**Oryza sativa Os08g0475400, Os08g0475400 protein**

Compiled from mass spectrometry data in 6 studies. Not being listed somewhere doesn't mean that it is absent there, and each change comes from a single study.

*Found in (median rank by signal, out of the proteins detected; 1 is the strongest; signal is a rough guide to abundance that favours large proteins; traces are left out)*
• shoot (Oryza sativa with Rhizoctonia solani) [no. 930 of 4300 (1 study)]
• shoot [no. 950 of 4300 (1 study)]
• leaf [no. 1800 of 7700 (4 studies, 620 to 5600)]
• seedling [no. 1900 of 4200 (1 study)]
• seed [no. 3900 of 6000 (1 study)]

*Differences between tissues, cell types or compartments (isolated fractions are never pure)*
• Oryza sativa; seed vs leaf: 12× lower (n=3)